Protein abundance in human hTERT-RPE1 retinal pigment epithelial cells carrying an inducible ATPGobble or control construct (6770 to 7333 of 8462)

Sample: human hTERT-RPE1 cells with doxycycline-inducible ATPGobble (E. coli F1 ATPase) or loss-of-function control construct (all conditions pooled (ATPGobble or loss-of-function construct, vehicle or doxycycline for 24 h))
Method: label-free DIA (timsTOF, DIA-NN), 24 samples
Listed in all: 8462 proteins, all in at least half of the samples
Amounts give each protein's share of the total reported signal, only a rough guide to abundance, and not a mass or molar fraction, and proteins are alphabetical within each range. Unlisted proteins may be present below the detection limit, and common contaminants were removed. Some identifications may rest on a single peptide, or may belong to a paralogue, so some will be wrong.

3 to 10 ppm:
ABHD5 1-acylglycerol-3-phosphate O-acyltransferase ABHD5
ABRAXAS1 BRCA1-A complex subunit Abraxas 1
ABTB2 Ankyrin repeat and BTB/POZ domain-containing protein 2
ACAD11 Acyl-CoA dehydrogenase family member 11
ACADS Short-chain specific acyl-CoA dehydrogenase, mitochondrial
ACAP3 Arf-GAP with coiled-coil, ANK repeat and PH domain-containing protein 3
ACTMAP Actin maturation protease
ACYP2 Acylphosphatase-2
ADAT1 tRNA-specific adenosine deaminase 1
ADAT2 tRNA-specific adenosine deaminase 2
AGPAT4 1-acyl-sn-glycerol-3-phosphate acyltransferase delta
AHCYL2 Adenosylhomocysteinase 3
AKAP1 A-kinase anchor protein 1, mitochondrial
AKTIP AKT-interacting protein
ALDH3B1 Aldehyde dehydrogenase family 3 member B1
AMMECR1 Nuclear protein AMMECR1
AMY1B/AMY1C/AMY1A/… Alpha-amylase 1B
ANGPTL2 Angiopoietin-related protein 2
APPBP2 Amyloid protein-binding protein 2
ARHGAP19 Rho GTPase-activating protein 19
ARHGAP26 Rho GTPase-activating protein 26
ARL4C ADP-ribosylation factor-like protein 4C
ARL5A ADP-ribosylation factor-like protein 5A
ARMC5 Armadillo repeat-containing protein 5
ARSK Arylsulfatase K
ARV1 Protein ARV1
ARVCF Splicing regulator ARVCF
ASAP3 Arf-GAP with SH3 domain, ANK repeat and PH domain-containing protein 3
ASB8 Ankyrin repeat and SOCS box protein 8
ASNSD1 Asparagine synthetase domain-containing protein 1
ASRGL1 Isoaspartyl peptidase/L-asparaginase
ASXL2 Putative Polycomb group protein ASXL2
ATF2 Cyclic AMP-dependent transcription factor ATF-2
ATG14 Beclin 1-associated autophagy-related key regulator
ATG4A Cysteine protease ATG4A
ATP11B Phospholipid-transporting ATPase IF
ATP7A Copper-transporting ATPase 1
ATPAF2 ATP synthase mitochondrial F1 complex assembly factor 2
B4GALT7 Beta-1,4-galactosyltransferase 7
BBS2 BBSome complex member BBS2
BCHE Cholinesterase
BCL2L2 Bcl-2-like protein 2
BCL7A B-cell CLL/lymphoma 7 protein family member A
BDP1 Transcription factor TFIIIB component B'' homolog
BEND7 BEN domain-containing protein 7
BEX3 Protein BEX3
BLTP1 Bridge-like lipid transfer protein family member 1
BLTP3A Bridge-like lipid transfer protein family member 3A
BNIP3 BCL2/adenovirus E1B 19 kDa protein-interacting protein 3
BNIP3L BCL2/adenovirus E1B 19 kDa protein-interacting protein 3-like
BOK Bcl-2-related ovarian killer protein
BOLA3 BolA-like protein 3
BORCS8 BLOC-1-related complex subunit 8
BRPF3 Bromodomain and PHD finger-containing protein 3
BTRC F-box/WD repeat-containing protein 1A
C19orf53 Leydig cell tumor 10 kDa protein homolog
C2CD2L Phospholipid transfer protein C2CD2L
C6orf47 Uncharacterized protein C6orf47
C8orf88 Uncharacterized protein C8orf88
CABLES1 CDK5 and ABL1 enzyme substrate 1
CACNB3 Voltage-dependent L-type calcium channel subunit beta-3
CAMLG Guided entry of tail-anchored proteins factor CAMLG
CAPN15 Calpain-15
CASP9 Caspase-9
CCDC102A Coiled-coil domain-containing protein 102A
CCDC117 Coiled-coil domain-containing protein 117
CCDC127 Coiled-coil domain-containing protein 127
CCDC28A Coiled-coil domain-containing protein 28A
CCDC28B Coiled-coil domain-containing protein 28B
CCDC85B Coiled-coil domain-containing protein 85B
CCND3 G1/S-specific cyclin-D3
CCNL2 Cyclin-L2
CCPG1 Cell cycle progression protein 1
CDCA5 Sororin
CDIN1 CDAN1-interacting nuclease 1
CDK19 Cyclin-dependent kinase 19
CDR2 Cerebellar degeneration-related protein 2
CENATAC Centrosomal AT-AC splicing factor
CENPC Centromere protein C
CENPL Centromere protein L
CENPN Centromere protein N
CENPO Centromere protein O
CENPQ Centromere protein Q
CEP152 Centrosomal protein of 152 kDa
CEP20 Centrosomal protein 20
CHRDL1 Chordin-like protein 1
CHSY1 Chondroitin sulfate synthase 1
CIR1 Corepressor interacting with RBPJ 1
CISD3 CDGSH iron-sulfur domain-containing protein 3, mitochondrial
CITED2 Cbp/p300-interacting transactivator 2
CLK1 Dual specificity protein kinase CLK1
CLU Clusterin
CNNM3 Metal transporter CNNM3
CNNM4 Metal transporter CNNM4
CNTLN Centlein
CNTROB Centrobin
COL6A3 Collagen alpha-3(VI) chain
COP1 E3 ubiquitin-protein ligase COP1
COQ5 2-methoxy-6-polyprenyl-1,4-benzoquinol methylase, mitochondrial
COQ8B Atypical kinase COQ8B, mitochondrial
COX15 Heme A synthase COX15
CRCP DNA-directed RNA polymerase III subunit RPC9
CSGALNACT2 Chondroitin sulfate N-acetylgalactosaminyltransferase 2
CSRNP2 Cysteine/serine-rich nuclear protein 2
CTNNBIP1 Beta-catenin-interacting protein 1
CWC25 Pre-mRNA-splicing factor CWC25 homolog
CYB5R4 Cytochrome b5 reductase 4
CYP1B1 Cytochrome P450 1B1
CYTH1 Cytohesin-1
CYTH2 Cytohesin-2
DALRD3 DALR anticodon-binding domain-containing protein 3
DCUN1D4 DCN1-like protein 4
DDHD1 Phospholipase DDHD1
DENND1A DENN domain-containing protein 1A
DENND6A Protein DENND6A
DGKD Diacylglycerol kinase delta
DGKQ Diacylglycerol kinase theta
DGLUCY D-glutamate cyclase, mitochondrial
DIPK1A Divergent protein kinase domain 1A
DIXDC1 Dixin
DKK1 Dickkopf-related protein 1
DNAAF2 Protein kintoun
DNAJC19 Mitochondrial import inner membrane translocase subunit TIM14
DNAJC30 DnaJ homolog subfamily C member 30, mitochondrial
DOCK4 Dedicator of cytokinesis protein 4
DPF3 Zinc finger protein DPF3
DPY19L3 Protein C-mannosyl-transferase DPY19L3
DTX3 Probable E3 ubiquitin-protein ligase DTX3
DUSP14 Dual specificity protein phosphatase 14
DUSP22 Dual specificity protein phosphatase 22
DXO Decapping and exoribonuclease protein
DYNC2I1 Cytoplasmic dynein 2 intermediate chain 1
EBAG9 Receptor-binding cancer antigen expressed on SiSo cells
EID1 EP300-interacting inhibitor of differentiation 1
EMSY BRCA2-interacting transcriptional repressor EMSY
ENTPD4 Ectonucleoside triphosphate diphosphohydrolase 4
ENTR1 Endosome-associated-trafficking regulator 1
EPHA4 Ephrin type-A receptor 4
EPHX4 Epoxide hydrolase 4
ERVK3-1 Endogenous retrovirus group K3 member 1
ESCO2 N-acetyltransferase ESCO2
ESRRA Steroid hormone receptor ERR1
F13A1 Coagulation factor XIII A chain
F2R Proteinase-activated receptor 1
FAM193A Protein FAM193A
FAM3A Protein FAM3A
FAM8A1 Protein FAM8A1
FAM98C Protein FAM98C
FARP2 FERM, ARHGEF and pleckstrin domain-containing protein 2
FBRS Probable fibrosin-1
FBXL16 F-box/LRR-repeat protein 16
FBXL19 F-box/LRR-repeat protein 19
FBXO32 F-box only protein 32
FBXO33 F-box only protein 33
FBXO44 F-box only protein 44
FBXO45 F-box/SPRY domain-containing protein 1
FBXW2 F-box/WD repeat-containing protein 2
FCHSD2 F-BAR and double SH3 domains protein 2
FEM1A Protein fem-1 homolog A
FGFR1 Fibroblast growth factor receptor 1
FGFR1OP2 FGFR1 oncogene partner 2
FGGY FGGY carbohydrate kinase domain-containing protein
FHIP1B FHF complex subunit HOOK-interacting protein 1B
FMNL1 Formin-like protein 1
FOXRED1 FAD-dependent oxidoreductase domain-containing protein 1
FSAF1 40S small subunit processome assembly factor 1
GAB1 GRB2-associated-binding protein 1
GAB2 GRB2-associated-binding protein 2
GABRR3 Gamma-aminobutyric acid receptor subunit rho-3
GATAD1 GATA zinc finger domain-containing protein 1
GBP3 Guanylate-binding protein 3
GDPGP1 GDP-D-glucose phosphorylase 1
GGNBP2 Gametogenetin-binding protein 2
GGT7 Glutathione hydrolase 7
GID4 Glucose-induced degradation protein 4 homolog
GLCE D-glucuronyl C5-epimerase
GLI3 Transcriptional activator GLI3
GLMP Glycosylated lysosomal membrane protein
GLRX2 Glutaredoxin-2, mitochondrial
GNB5 Guanine nucleotide-binding protein subunit beta-5
GORASP1 Golgi reassembly-stacking protein 1
GPATCH2 G patch domain-containing protein 2
GPBP1 Vasculin
GPBP1L1 Vasculin-like protein 1
GPN2 GPN-loop GTPase 2
GPR108 Protein GPR108
GPR39 G-protein coupled receptor 39
GPRC5C G-protein coupled receptor family C group 5 member C
GPSM2 G-protein-signaling modulator 2
GPX3 Glutathione peroxidase 3
GSE1 Genetic suppressor element 1
GTPBP3 5-taurinomethyluridine-[tRNA] synthase subunit GTPB3, mitochondrial
GUF1 Translation factor GUF1, mitochondrial
HECA Headcase protein homolog
HECTD4 Probable E3 ubiquitin-protein ligase HECTD4
HEXIM2 Protein HEXIM2
HFE Hereditary hemochromatosis protein
HMGXB4 HMG domain-containing protein 4
HOMER1 Homer protein homolog 1
HPS1 BLOC-3 complex member HPS1
ICA1L Islet cell autoantigen 1-like protein
ID3 DNA-binding protein inhibitor ID-3
IFIH1 Interferon-induced helicase C domain-containing protein 1
IFRD1 Interferon-related developmental regulator 1
IFT20 Intraflagellar transport protein 20 homolog
IFT52 Intraflagellar transport protein 52 homolog
IFT70A Intraflagellar transport protein 70A
IGFBP6 Insulin-like growth factor-binding protein 6
ILRUN Protein ILRUN
INHBA Inhibin beta A chain
INO80 Chromatin-remodeling ATPase INO80
INO80B INO80 complex subunit B
INPP5B Type II inositol 1,4,5-trisphosphate 5-phosphatase
IREB2 Iron-responsive element-binding protein 2
ITFG1 T-cell immunomodulatory protein
ITGB4 Integrin beta-4
ITM2B Integral membrane protein 2B
ITPKA Inositol-trisphosphate 3-kinase A
JAG1 Protein jagged-1
KANSL2 KAT8 regulatory NSL complex subunit 2
KANSL3 KAT8 regulatory NSL complex subunit 3
KAT8 Histone acetyltransferase KAT8
KATNA1 Katanin p60 ATPase-containing subunit A1
KBTBD6 Kelch repeat and BTB domain-containing protein 6
KCNN4 Intermediate conductance calcium-activated potassium channel protein 4
KCTD18 BTB/POZ domain-containing protein KCTD18
KCTD4 BTB/POZ domain-containing protein KCTD4
KDM1B Lysine-specific histone demethylase 2
KDM4A Lysine-specific demethylase 4A
KDM4C Lysine-specific demethylase 4C
KDM6A Lysine-specific demethylase 6A
KIAA0513 Uncharacterized protein KIAA0513
KIAA1191 Putative monooxygenase p33MONOX
KIF18B Kinesin-like protein KIF18B
KIF3C Kinesin-like protein KIF3C
KIN DNA/RNA-binding protein KIN17
KLHDC2 Kelch domain-containing protein 2
KLHL12 Kelch-like protein 12
KLHL20 Kelch-like protein 20
KLHL26 Kelch-like protein 26
KLHL36 Kelch-like protein 36
KLHL8 Kelch-like protein 8
KMT2A Histone-lysine N-methyltransferase 2A
KMT2B Histone-lysine N-methyltransferase 2B
KRIT1 Krev interaction trapped protein 1
L1RE1 LINE-1 retrotransposable element ORF1 protein
L3MBTL3 Lethal(3)malignant brain tumor-like protein 3
LARP1B La-related protein 1B
LHPP Phospholysine phosphohistidine inorganic pyrophosphate phosphatase
LPGAT1 Acyl-CoA:lysophosphatidylglycerol acyltransferase 1
LRATD2 Protein LRATD2
LRP6 Low-density lipoprotein receptor-related protein 6
LRRC42 Leucine-rich repeat-containing protein 42
LRRC8D Volume-regulated anion channel subunit LRRC8D
LTBP4 Latent-transforming growth factor beta-binding protein 4
LYRM4 LYR motif-containing protein 4
LYSMD1 LysM and putative peptidoglycan-binding domain-containing protein 1
MACO1 Macoilin
MAMLD1 Mastermind-like domain-containing protein 1
MAN2A2 Alpha-mannosidase 2x
MANSC1 MANSC domain-containing protein 1
MARCHF7 E3 ubiquitin-protein ligase MARCHF7
MBP Myelin basic protein
MCC Colorectal mutant cancer protein
MECOM Histone-lysine N-methyltransferase MECOM
MED19 Mediator of RNA polymerase II transcription subunit 19
MED26 Mediator of RNA polymerase II transcription subunit 26
MED7 Mediator of RNA polymerase II transcription subunit 7
METAP1D Methionine aminopeptidase 1D, mitochondrial
METTL15 12S rRNA N(4)-cytidine methyltransferase METTL15
METTL25 Probable methyltransferase-like protein 25
MEX3B RNA-binding protein MEX3B
MEX3C RNA-binding E3 ubiquitin-protein ligase MEX3C
MFSD1 Lysosomal dipeptide transporter MFSD1
MFSD6 Major facilitator superfamily domain-containing protein 6
MIB2 E3 ubiquitin-protein ligase MIB2
MICALL2 MICAL-like protein 2
MID1IP1 Mid1-interacting protein 1
MLYCD Malonyl-CoA decarboxylase, mitochondrial
MMACHC Cyanocobalamin reductase / alkylcobalamin dealkylase
MON1A Vacuolar fusion protein MON1 homolog A
MRPS17 Small ribosomal subunit protein uS17m
MSL1 Male-specific lethal 1 homolog
MT-ND3 NADH-ubiquinone oxidoreductase chain 3
MT-ND6 NADH-ubiquinone oxidoreductase chain 6
MTERF4 Transcription termination factor 4, mitochondrial
MTHFR Methylenetetrahydrofolate reductase (NADPH)
MTIF3 Translation initiation factor IF-3, mitochondrial
MTMR3 Phosphatidylinositol-3,5-bisphosphate 3-phosphatase MTMR3
MTO1 5-taurinomethyluridine-[tRNA] synthase subunit MTO1, mitochondrial
MUS81 Structure-specific endonuclease subunit MUS81
MYH14 Myosin-14
MYO5C Unconventional myosin-Vc
NAA80 N-alpha-acetyltransferase 80
NAAA N-acylethanolamine-hydrolyzing acid amidase
NABP1 SOSS complex subunit B2
NAGPA N-acetylglucosamine-1-phosphodiester alpha-N-acetylglucosaminidase
NAT9 Alpha/beta-tubulin-N-acetyltransferase 9
NBEAL2 Neurobeachin-like protein 2
NBPF10 NBPF family member NBPF10
NCOA2 Nuclear receptor coactivator 2
NDUFAF8 NADH dehydrogenase [ubiquinone] 1 alpha subcomplex assembly factor 8
NDUFB11 NADH dehydrogenase [ubiquinone] 1 beta subcomplex subunit 11, mitochondrial
NECTIN3 Nectin-3
NEMP1 Nuclear envelope integral membrane protein 1
NID1 Nidogen-1
NLGN2 Neuroligin-2
NLRP10 NACHT, LRR and PYD domains-containing protein 10
NME6 Nucleoside diphosphate kinase 6
NMRK1 Nicotinamide riboside kinase 1
NOL12 Nucleolar protein 12
NOPCHAP1 NOP protein chaperone 1
NR1D1 Nuclear receptor subfamily 1 group D member 1
NR2C1 Nuclear receptor subfamily 2 group C member 1
NR2F1 COUP transcription factor 1
NRDE2 Nuclear exosome regulator NRDE2
NXT2 NTF2-related export protein 2
OGFOD3 2-oxoglutarate and iron-dependent oxygenase domain-containing protein 3
ORMDL2 ORM1-like protein 2
OSCP1 Protein OSCP1
OTUD5 OTU domain-containing protein 5
OTX2 Homeobox protein OTX2
PABIR1 PPP2R1A-PPP2R2A-interacting phosphatase regulator 1
PABIR2 PABIR family member 2
PAGR1 PAXIP1-associated glutamate-rich protein 1
PANX1 Pannexin-1
PARD6B Partitioning defective 6 homolog beta
PARS2 Probable proline--tRNA ligase, mitochondrial
PBX1 Pre-B-cell leukemia transcription factor 1
PCDH10 Protocadherin-10
PCDHGB5 Protocadherin gamma-B5
PCDHGB7 Protocadherin gamma-B7
PCGF5 Polycomb group RING finger protein 5
PCMTD1 Protein-L-isoaspartate O-methyltransferase domain-containing protein 1
PCTP Phosphatidylcholine transfer protein
PDCL Phosducin-like protein
PDSS2 All trans-polyprenyl-diphosphate synthase PDSS2
PECR Peroxisomal trans-2-enoyl-CoA reductase
PEX7 Peroxisomal targeting signal 2 receptor
PGAP4 GPI-N-acetylgalactosamine transferase PGAP4
PHF1 PHD finger protein 1
PHF12 PHD finger protein 12
PHLPP1 PH domain leucine-rich repeat-containing protein phosphatase 1
PIGX GPI alpha-1,4-mannosyltransferase I, stabilizing subunit
PIMREG Protein PIMREG
PINX1 PIN2/TERF1-interacting telomerase inhibitor 1
PISD Phosphatidylserine decarboxylase proenzyme, mitochondrial
PLAAT3 Phospholipase A and acyltransferase 3
PLCB1 1-phosphatidylinositol 4,5-bisphosphate phosphodiesterase beta-1
PLCE1 1-phosphatidylinositol 4,5-bisphosphate phosphodiesterase epsilon-1
PLD2 Phospholipase D2
PLEKHA7 Pleckstrin homology domain-containing family A member 7
PLEKHM1 Pleckstrin homology domain-containing family M member 1
PLK2 Serine/threonine-protein kinase PLK2
PLPP3 Phospholipid phosphatase 3
PLPP6 Polyisoprenoid diphosphate/phosphate phosphohydrolase PLPP6
PLXNA2 Plexin-A2
PLXNA3 Plexin-A3
PLXNA4 Plexin-A4
POC5 Centrosomal protein POC5
POGK Pogo transposable element with KRAB domain
POLD4 DNA polymerase delta subunit 4
POLK DNA polymerase kappa
POLL DNA polymerase lambda
POM121C Nuclear envelope pore membrane protein POM 121C
POMK Protein O-mannose kinase
POMT1 Protein O-mannosyl-transferase 1
PPCDC Phosphopantothenoylcysteine decarboxylase
PPP1R9A Neurabin-1
PRADC1 Protease-associated domain-containing protein 1
PRIMPOL DNA-directed primase/polymerase protein
PRKAB2 5'-AMP-activated protein kinase subunit beta-2
PRKRIP1 PRKR-interacting protein 1
PROS1 Vitamin K-dependent protein S
PROSER1 Proline and serine-rich protein 1
PROSER3 Proline and serine-rich protein 3
PRR5L Proline-rich protein 5-like
PTCD1 Pentatricopeptide repeat-containing protein 1, mitochondrial
PXMP2 Peroxisomal membrane protein 2
PYGM Glycogen phosphorylase, muscle form
QNG1 Queuosine 5'-phosphate N-glycosylase/hydrolase
RAB27B Ras-related protein Rab-27B
RAD17 Cell cycle checkpoint protein RAD17
RAI1 Retinoic acid-induced protein 1
RALGAPA2 Ral GTPase-activating protein subunit alpha-2
RBM23 Probable RNA-binding protein 23
RBPMS2 RNA-binding protein with multiple splicing 2
RCBTB2 RCC1 and BTB domain-containing protein 2
RCE1 CAAX prenyl protease 2
RCHY1 RING finger and CHY zinc finger domain-containing protein 1
RCOR3 REST corepressor 3
REEP3 Receptor expression-enhancing protein 3
REL Proto-oncogene c-Rel
RETREG2 Reticulophagy regulator 2
RFX7 DNA-binding protein RFX7
RGN Regucalcin
RGPD5 RANBP2-like and GRIP domain-containing protein 5/6
RGS3 Regulator of G-protein signaling 3
RNASEH1 Ribonuclease H1
RNASET2 Ribonuclease T2
RNF13 E3 ubiquitin-protein ligase RNF13
RNF149 E3 ubiquitin-protein ligase RNF149
RNF4 E3 ubiquitin-protein ligase RNF4
RNF6 E3 ubiquitin-protein ligase RNF6
RNPC3 RNA-binding region-containing protein 3
ROR1 Inactive tyrosine-protein kinase transmembrane receptor ROR1
RPP25 Ribonuclease P protein subunit p25
RRAD GTP-binding protein RAD
RRN3 RNA polymerase I-specific transcription initiation factor RRN3
RSPRY1 RING finger and SPRY domain-containing protein 1
RSRC1 Serine/Arginine-related protein 53
RXRA Retinoic acid receptor RXR-alpha
SAP30L Histone deacetylase complex subunit SAP30L
SASS6 Spindle assembly abnormal protein 6 homolog
SCAI Protein SCAI
SCARF2 Scavenger receptor class F member 2
SCYL3 Protein-associating with the carboxyl-terminal domain of ezrin
SEC11C Signal peptidase complex catalytic subunit SEC11C
SEMA4C Semaphorin-4C
SENP2 Sentrin-specific protease 2
SENP5 Sentrin-specific protease 5
SENP8 Sentrin-specific protease 8
SEPHS2 Selenide, water dikinase 2
SERPINA10 Protein Z-dependent protease inhibitor
SESN2 Sestrin-2
SFN 14-3-3 protein sigma
SH2B3 SH2B adapter protein 3
SH2D5 SH2 domain-containing protein 5
SH3BP5 SH3 domain-binding protein 5
SHANK2 SH3 and multiple ankyrin repeat domains protein 2
SHC3 SHC-transforming protein 3
SHROOM1 Protein Shroom1
SHROOM2 Protein Shroom2
SIK2 Serine/threonine-protein kinase SIK2
SLC12A6 Solute carrier family 12 member 6
SLC15A4 Solute carrier family 15 member 4
SLC19A1 Reduced folate transporter
SLC25A15 Mitochondrial ornithine transporter 1
SLC25A20 Mitochondrial carnitine/acylcarnitine carrier protein
SLC25A29 Mitochondrial basic amino acids transporter
SLC25A32 Solute carrier family 25 member 32
SLC2A10 Solute carrier family 2, facilitated glucose transporter member 10
SLC30A5 Proton-coupled zinc antiporter SLC30A5
SLC31A1 High affinity copper uptake protein 1
SLC38A1 Sodium-coupled neutral amino acid symporter 1
SLC43A3 Equilibrative nucleobase transporter 1
SMCR8 Guanine nucleotide exchange protein SMCR8
SMPDL3A Cyclic GMP-AMP phosphodiesterase SMPDL3A
SNX21 Sorting nexin-21
SPA17 Sperm surface protein Sp17
SPATA20 Spermatogenesis-associated protein 20
SPATA33 Spermatogenesis-associated protein 33
SPCS1 Signal peptidase complex subunit 1
SPG7 Mitochondrial inner membrane m-AAA protease component paraplegin
SPHK2 Sphingosine kinase 2
SPICE1 Spindle and centriole-associated protein 1
SPP2 Secreted phosphoprotein 24
SPPL2B Signal peptide peptidase-like 2B
SPTLC3 Serine palmitoyltransferase 3
SRD5A3 Polyprenal reductase
SREK1IP1 Protein SREK1IP1
SRSF8 Serine/arginine-rich splicing factor 8
ST3GAL4 CMP-N-acetylneuraminate-beta-galactosamide-alpha-2,3-sialyltransferase 4
STARD10 START domain-containing protein 10
STARD5 StAR-related lipid transfer protein 5
STK16 Serine/threonine-protein kinase 16
STK17A Serine/threonine-protein kinase 17A
STK38L Serine/threonine-protein kinase 38-like
STOML1 Stomatin-like protein 1
STYX Serine/threonine/tyrosine-interacting protein
SUCO SUN domain-containing ossification factor
SUOX Sulfite oxidase, mitochondrial
SUPT3H Transcription initiation protein SPT3 homolog
SYVN1 E3 ubiquitin-protein ligase synoviolin
SZT2 KICSTOR complex protein SZT2
TADA2B Transcriptional adapter 2-beta
TAF9 Transcription initiation factor TFIID subunit 9
TANC2 Protein TANC2
TARS3 Threonine--tRNA ligase 2, cytoplasmic
TBC1D12 TBC1 domain family member 12
TBC1D19 TBC1 domain family member 19
TDRKH Tudor and KH domain-containing protein
TEAD3 Transcriptional enhancer factor TEF-5
TEFM Transcription elongation factor, mitochondrial
TENT2 Poly(A) RNA polymerase GLD2
TEPSIN AP-4 complex accessory subunit Tepsin
TFAP2A Transcription factor AP-2-alpha
TFAP4 Transcription factor AP-4
TFPI2 Tissue factor pathway inhibitor 2
TFPT TCF3 fusion partner
THAP12 52 kDa repressor of the inhibitor of the protein kinase
THBS3 Thrombospondin-3
THSD4 Thrombospondin type-1 domain-containing protein 4
TIFA TRAF-interacting protein with FHA domain-containing protein A
TINF2 TERF1-interacting nuclear factor 2
TLK1 Serine/threonine-protein kinase tousled-like 1
TM7SF3 Transmembrane 7 superfamily member 3
TMCC3 Transmembrane and coiled-coil domain protein 3
TMCO4 Transmembrane and coiled-coil domain-containing protein 4
TMEM102 Transmembrane protein 102
TMEM161A Transmembrane protein 161A
TMEM181 Transmembrane protein 181
TMEM209 Transmembrane protein 209
TMEM230 Transmembrane protein 230
TMEM47 Transmembrane protein 47
TMUB2 Transmembrane and ubiquitin-like domain-containing protein 2
TNFAIP1 BTB/POZ domain-containing adapter for CUL3-mediated RhoA degradation protein 2
TNFRSF10D Tumor necrosis factor receptor superfamily member 10D
TNKS Poly [ADP-ribose] polymerase tankyrase-1
TOP3A DNA topoisomerase 3-alpha
TOPBP1 DNA topoisomerase 2-binding protein 1
TOR3A Torsin-3A
TPST1 Protein-tyrosine sulfotransferase 1
TRAF1 TNF receptor-associated factor 1
TRAF3IP2 E3 ubiquitin ligase TRAF3IP2
TRAF5 TNF receptor-associated factor 5
TRAK1 Trafficking kinesin-binding protein 1
TRDMT1 tRNA (cytosine(38)-C(5))-methyltransferase
TRIM41 E3 ubiquitin-protein ligase TRIM41
TRIQK Triple QxxK/R motif-containing protein
TRIT1 tRNA dimethylallyltransferase
TSEN54 tRNA-splicing endonuclease subunit Sen54
TSPAN15 Tetraspanin-15
TTF1 Transcription termination factor 1
TTYH3 Protein tweety homolog 3
UBE2J2 Ubiquitin-conjugating enzyme E2 J2
UBE2L6 Ubiquitin/ISG15-conjugating enzyme E2 L6
UGT8 2-hydroxyacylsphingosine 1-beta-galactosyltransferase
ULK3 Serine/threonine-protein kinase ULK3
UMAD1 UBAP1-MVB12-associated (UMA)-domain containing protein 1
UQCC3 Ubiquinol-cytochrome-c reductase complex assembly factor 3
USB1 U6 snRNA phosphodiesterase 1
USP54 Ubiquitin carboxyl-terminal hydrolase 54
VGLL3 Transcription cofactor vestigial-like protein 3
VMA12 Vacuolar ATPase assembly protein VMA12
VSIR V-type immunoglobulin domain-containing suppressor of T-cell activation
WASF3 Actin-binding protein WASF3
WDR19 WD repeat-containing protein 19
WDR24 GATOR2 complex protein WDR24
WDR83 WD repeat domain-containing protein 83
WDR91 WD repeat-containing protein 91
WDTC1 WD and tetratricopeptide repeats protein 1
WEE1 Wee1-like protein kinase
WIPI1 WD repeat domain phosphoinositide-interacting protein 1
WNK3 Serine/threonine-protein kinase WNK3
WRN Bifunctional 3'-5' exonuclease/ATP-dependent helicase WRN
WWP2 NEDD4-like E3 ubiquitin-protein ligase WWP2
ZBTB9 Zinc finger and BTB domain-containing protein 9
ZC3H12C Probable ribonuclease ZC3H12C
ZCCHC17 Zinc finger CCHC domain-containing protein 17
ZCCHC7 Zinc finger CCHC domain-containing protein 7
ZDHHC3 Palmitoyltransferase ZDHHC3
ZFHX3 Zinc finger homeobox protein 3
ZFHX4 Zinc finger homeobox protein 4
ZFX Zinc finger X-chromosomal protein
ZHX1 Zinc fingers and homeoboxes protein 1
ZMAT3 Zinc finger matrin-type protein 3
ZNF414 Zinc finger protein 414
ZNF444 Zinc finger protein 444
ZNF460 Zinc finger protein 460
ZNF462 Zinc finger protein 462
ZNF629 Zinc finger protein 629
ZNF644 Zinc finger protein 644
ZNF654 Zinc finger protein 654